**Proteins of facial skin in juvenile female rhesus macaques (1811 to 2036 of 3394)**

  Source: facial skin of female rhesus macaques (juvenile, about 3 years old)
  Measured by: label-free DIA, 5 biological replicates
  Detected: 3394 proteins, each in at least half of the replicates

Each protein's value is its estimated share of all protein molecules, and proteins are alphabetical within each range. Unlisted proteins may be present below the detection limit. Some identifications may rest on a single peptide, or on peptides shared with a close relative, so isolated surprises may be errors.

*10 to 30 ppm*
A0A1D5Q3W5; A0A1D5Q4G7; A0A1D5Q4Q7; A0A1D5Q4Y0; A0A1D5QAI4; A0A1D5QB71; A0A1D5QBF5; A0A1D5QES7; A0A1D5QG31; A0A1D5QGA7; A0A1D5QHI0; A0A1D5QLH8; Ig-like domain-containing protein (A0A1D5QMG6); A0A1D5QMW6; Small ribosomal subunit protein eS17 (A0A1D5QNX0); A0A1D5QVR1; A0A1D5QXN2; Selenoprotein P N-terminal domain-containing protein (A0A1D5QYU1); A0A1D5R3L5; A0A1D5R6C2; A0A1D5R913; A0A1D5RAS1; A0A1D5RDD4; A0A1D5RGM3; 1-acylglycerol-3-phosphate O-acyltransferase ABHD5 (ABHD5); Actin-like protein 6A (ACTL6A).
Acireductone dioxygenase (ADI1); Aminoacyl tRNA synthase complex-interacting multifunctional protein 2 (AIMP2); Arachidonate 5-lipoxygenase-activating protein (ALOX5AP); Acidic leucine-rich nuclear phosphoprotein 32 family member (ANP32B); Pentraxin family member (APCS); Acylamino-acid-releasing enzyme (APEH); Arf-GAP with Rho-GAP domain, ANK repeat and PH domain-containing protein 1 (ARAP1); ADP-ribosylation factor 6 (ARF6); ARL6 interacting reticulophagy regulator 1 (ARL6IP1); Calcium-transporting ATPase (ATP2B4); ATPase H+ transporting V1 subunit E1 (ATP6V1E1); eIF5-mimic protein 1 (BZW2); Basophilic leukemia-expressed protein Bles03 (C14H11orf68); Complement C1s subcomponent (C1S); Complement component C6 (C6); Complement component C8 beta chain (C8B); Carbonic anhydrase (CA5B); Voltage-dependent L-type calcium channel subunit alpha (CACNA1S); calcium/calmodulin-dependent protein kinase (CAMK2D); Chromobox 3 (CBX3); Coiled-coil domain-containing protein 22 (CCDC22); CD2 cytoplasmic tail binding protein 2 (CD2BP2); Hsp90 co-chaperone Cdc37 (CDC37); Complement factor D (CFD); CGG triplet repeat-binding protein 1 (CGGBP1); Chondroadherin-like protein (CHADL).
Chromodomain-helicase-DNA-binding protein 4 (CHD4); Charged multivesicular body protein 1b (CHMP1B); UMP-CMP kinase (CMPK1); Cardiomyopathy-associated protein 5 (CMYA5); Cytochrome c oxidase assembly factor 1 (COA1); Ubiquinone biosynthesis protein (COQ9); Cystatin-A (CSTA); Carboxypeptidase (CTSA); Cathepsin Z (CTSZ); DAB adaptor protein 2 (DAB2); Drebrin (DBN1); Dynactin subunit 3 (DCTN3); Dolichyl-diphosphooligosaccharide--protein glycosyltransferase 48 kDa subunit (DDOST); Dehydrogenase/reductase SDR family member 4 (DHRS4); DnaJ heat shock protein family (Hsp40) member B1 (DNAJB1); Dipeptidyl peptidase 3 (DPP3); D-aminoacyl-tRNA deacylase (DTD1); Dual specificity protein phosphatase (DUSP3); Deoxyuridine 5'-triphosphate nucleotidohydrolase (DUT); Dynein light intermediate chain (DYNC1LI2); palmitoyl-CoA hydrolase (EGK_00164); Torsin-1A-interacting protein 1 (EGK_01892); Saccharopine dehydrogenase-like oxidoreductase (EGK_02056); Adenylosuccinate synthetase (EGK_02067); Eukaryotic translation initiation factor 2 subunit 2 (EGK_02492); Ig-like domain-containing protein (EGK_02846).
LIM zinc-binding domain-containing protein (EGK_03638); Integrin alpha-7 (EGK_03765); Protein phosphatase 1 regulatory subunit 7 (EGK_04990); Prominin 2 (EGK_05563); Very-long-chain 3-oxoacyl-CoA reductase (EGK_06335); Reticulocalbin-3 (EGK_06383); Extracellular matrix protein 2 (EGK_07906); Platelet endothelial cell adhesion molecule (EGK_08879); AFG3-like protein 2 (EGK_09507); Reticulocalbin-3 (EGK_10893); Methylcrotonoyl-CoA carboxylase subunit alpha, mitochondrial (EGK_11856); Dynein light intermediate chain (EGK_12173); Mitochondrial-processing peptidase subunit beta (EGK_14008); Protein arginine N-methyltransferase 5 (EGK_18009); Peptidase S1 domain-containing protein (EGK_18079); Junctophilin-1 (EGK_19051); Peptidyl-prolyl cis-trans isomerase D (EGK_20384); Eukaryotic Translation initiation factor 1B (EIF1B); Eukaryotic translation initiation factor 3 subunit B (EIF3B); Erythrocyte membrane protein band 4.1 like 3 (EPB41L3); Exocyst complex component Sec8 (EXOC4); F6RBD0; F6RUW5; F6S2N2; F6SCE9; F6VWI4.
F6WIE8; F6XMG6; F6XY31; F7D9J7; F7DQQ2; F7ERJ8; F7GLL7; F7GLR3; F7H4K6; F7H9R9; F7HKD1; F7HS46; F7HUG4; fatty acid amide hydrolase (FAAH2); FAS-associated factor 2 (FAF2); Phenylalanine--tRNA ligase alpha subunit (FARSA); Phenylalanine--tRNA ligase beta subunit (FARSB); Fibroleukin (FGL2); peptidylprolyl isomerase (FKBP5); Protein Dr1 (FNBP1L); G7N6S5; Lysosomal alpha-glucosidase (GAA); Glucosylceramidase (GBA1); Guided entry of tail-anchored proteins factor 1 (GET1); Beta-galactosidase (GLB1); Glutaredoxin-3 (GLRX3).
Glutamine synthetase (GLUL); GMP synthase [glutamine-hydrolyzing] (GMPS); Guanine nucleotide-binding protein subunit gamma (GNG10); GTP-binding protein 1 (GTPBP1); H9EV60; H9YVE1; 3-hydroxyisobutyrate dehydrogenase (HIBADH); Hexokinase-2 (HK2); Hypoxanthine phosphoribosyltransferase (HPRT1); 2-iminobutanoate/2-iminopropanoate deaminase (HRSP12); Hydroxysteroid dehydrogenase-like protein 2 (HSDL2); Heat shock protein family A (Hsp70) member 12B (HSPA12B); Isoleucine--tRNA ligase, cytoplasmic (IARS); Immunoglobulin superfamily containing leucine-rich repeat protein (ISLR); Inositol-3-phosphate synthase 1 (ISYNA1); Junctional adhesion molecule C (JAM3); Kinesin light chain (KLC3); Keratin 78 (KRT78); Laminin subunit alpha-2 (LAMA2); Leucine--tRNA ligase, cytoplasmic (LARS); Lipid droplet-associated hydrolase (LDAH); Galectin (LGALSL); Protein FAM25A (LOC114669955); Uncharacterized protein (LOC714226); Lactotransferrin (LTF); Methionine--tRNA ligase, cytoplasmic (MARS1).
Methionine adenosyltransferase 2 subunit beta (MAT2B); Lactadherin isoform a (MFGE8); Muscular LMNA interacting protein (MLIP); Molybdopterin synthase sulfur carrier subunit (MOCS2); Small ribosomal subunit protein mS27 (MRPS27); MYG1 exonuclease (MYG1); Myozenin 3 (MYOZ3); Nicotinate phosphoribosyltransferase (NAPRT); N-deacetylase and N-sulfotransferase 1 (NDST1); Nuclear factor 1 (NFIA); 5-oxoprolinase, ATP-hydrolysing (OPLAH); Platelet-activating factor acetylhydrolase IB subunit alpha (PAFAH1B1); Phosphoenolpyruvate carboxykinase [GTP], mitochondrial (PCK2); ethanolamine-phosphate cytidylyltransferase (PCYT2); Programmed cell death protein 5 (PDCD5); Prefoldin subunit 5 (PFDN5); 6-phosphofructokinase type B (PFKL); Peptidoglycan recognition protein 2 (PGLYRP2); PITH domain-containing protein 1 (PITHD1); Pinin (PNN); Acylglycerol transacylase (PNPLA3); Pyridoxine-5'-phosphate oxidase (PNPO); DNA-directed RNA polymerases I, II, and III subunit RPABC5 (POLR2L); Serine/threonine-protein phosphatase 2A 55 kDa regulatory subunit B (PPP2R2A); 26S proteasome non-ATPase regulatory subunit 1 (PSMD1); 26S proteasome non-ATPase regulatory subunit 12 (PSMD12).
N-acetyltaurine hydrolase (PTER); Prostaglandin F2 receptor negative regulator (PTGFRN); Inactive tyrosine-protein kinase 7 (PTK7); Ras-related protein Rab-25 (RAB25); RAB, member RAS onco family like 6 (RABL6); RNA binding motif protein 39 (RBM39); RNA-binding protein 8A (RBM8A); Replication protein A 14 kDa subunit (RPA3); Dolichyl-diphosphooligosaccharide--protein glycosyltransferase subunit 2 (RPN2); Sciellin (SCEL); Sec1 family domain-containing protein 1 (SCFD1); Secernin-2 (SCRN2); SEC24 homolog C, COPII coat complex component (SEC24C); Septin (SEPTIN8); Splicing factor 3A subunit 1 (SF3A1); Sarcoglycan alpha (SGCA); Sarcoglycan delta (SGCD); SH3 domain binding protein 1 (SH3BP1); Endophilin-B1 (SH3GLB1); Superkiller complex protein 8 (SKIC8); Sarcolemmal membrane-associated protein (SLMAP); Sorbin and SH3 domain containing 2 (SORBS2); Spondin-1 (SPON1); Spectrin beta chain (SPTB); Signal recognition particle subunit SRP68 (SRP68); Serine/threonine-protein kinase 24 (STK24).
E3 ubiquitin-protein ligase CHIP (STUB1); Sad1 and UNC84 domain containing 1 (SUN1); Synaptopodin 2-like protein (SYNPO2L); TRPM8 channel associated factor 2 (TCAF2); Transmembrane 9 superfamily member (TM9SF4); Transmembrane protein 11 (TMEM11); Tropomodulin 4 (TMOD4); Protein disulfide-isomerase TMX3 (TMX3); E3 ubiquitin-protein ligase Topors (TOPORS); Tripeptidyl-peptidase 2 (TPP2); Tubulin polymerization-promoting protein (TPPP); E3 ubiquitin-protein ligase TRIM47 (TRIM47); Tetratricopeptide repeat protein 1 (TTC1); ubiquitinyl hydrolase 1 (UCHL5); Regulator of nonsense transcripts 1 (UPF1); Ubiquitin carboxyl-terminal hydrolase 7 (USP7); Solute carrier family 25 member 47 (WARS1); Exportin-1 (XPO1).